**ADP-ribosylation factor-binding protein GGA3 isoform X1 (Gga3) in Cavia porcellus [XP_003461033.1]**

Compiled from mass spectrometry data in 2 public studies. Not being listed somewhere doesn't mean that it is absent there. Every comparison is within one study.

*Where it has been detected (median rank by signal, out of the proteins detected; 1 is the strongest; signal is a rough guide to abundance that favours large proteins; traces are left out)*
- retina: no. 3300 of 6600 (1 study)

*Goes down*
- left ventricle free wall of guinea pig hearts | aortic constriction plus isoproterenol heart failure vs sham control | 1.3x (n=4)

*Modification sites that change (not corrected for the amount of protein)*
- S267 phosphorylation (XP_003461033.1): left ventricle free wall of guinea pig hearts | aortic constriction plus isoproterenol heart failure vs sham control | 1.5x higher (n=4)